== NFASC Neurofascin in Bos taurus ==

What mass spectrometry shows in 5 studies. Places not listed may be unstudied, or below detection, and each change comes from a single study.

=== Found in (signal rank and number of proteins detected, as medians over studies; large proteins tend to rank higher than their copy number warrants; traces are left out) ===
  cerebral cortex	no. 97 of 1200 (1 study)
  arcuate nucleus	no. 210 of 4300 (1 study)
  vitreous humor	no. 380 of 1200 (1 study)
  anterior pituitary	no. 1900 of 3800 (1 study)

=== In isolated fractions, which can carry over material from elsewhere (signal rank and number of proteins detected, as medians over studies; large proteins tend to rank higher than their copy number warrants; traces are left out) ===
  rod outer segments, membranes	no. 310 of 2900 (1 study)